**Aedes aegypti 5569740 – Moesin/ezrin/radixin homolog 1**

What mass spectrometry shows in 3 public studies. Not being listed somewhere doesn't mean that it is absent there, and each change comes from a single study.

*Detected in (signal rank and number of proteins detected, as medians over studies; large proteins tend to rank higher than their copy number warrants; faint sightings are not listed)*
• testis (Aedes aegypti with Wolbachia pipientis); #100 of 2400 (1 study)
• larva; #270 of 860 (1 study)
• adult female; #200 of 450 (1 study)
• Aag-2 cells; #650 of 1400 (1 study)
• Aag-2 cells (Aedes aegypti with Chikungunya virus); #620 of 1300 (1 study)

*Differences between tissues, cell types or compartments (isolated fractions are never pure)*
• Aedes aegypti; early embryo vs testis: quantified only in testis (n=3)